Title: PLEOSDRAFT_1062286, Epimerase domain-containing protein, Pleurotus ostreatus

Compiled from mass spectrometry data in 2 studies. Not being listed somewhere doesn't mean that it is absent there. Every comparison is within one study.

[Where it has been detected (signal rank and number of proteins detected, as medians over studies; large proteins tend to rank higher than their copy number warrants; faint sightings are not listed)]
• cultured cells: no. 880 of 3500 (2 studies, 810 to 950)

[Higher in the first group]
• white light vs darkness [mycelia of Pleurotus ostreatus LGAM 1123 from submerged culture]: 3.3x (n=2)
• green light vs darkness [mycelia of Pleurotus ostreatus LGAM 1123 from submerged culture]: 3x (n=2)